At5g27710 (At5g27710), Arabidopsis thaliana

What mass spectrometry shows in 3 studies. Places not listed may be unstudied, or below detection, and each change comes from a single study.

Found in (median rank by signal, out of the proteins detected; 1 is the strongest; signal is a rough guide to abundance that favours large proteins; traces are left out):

mature pollen | no. 1900 of 3700 (1 study)
seed | no. 4500 of 7800 (1 study)

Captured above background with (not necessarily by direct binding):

pull-downs from leaves of four-week-old Arabidopsis thaliana plants 24 h after inoculation with Pseudomonas syringae pv. maculicola ES4326; K48-linked tetraubiquitin pull-down vs monoubiquitin: 2.3× (n=3)
pull-downs from leaves of four-week-old Arabidopsis thaliana plants 24 h after inoculation with Pseudomonas syringae pv. maculicola ES4326; M1-linked tetraubiquitin pull-down vs monoubiquitin: 3.2× (n=3)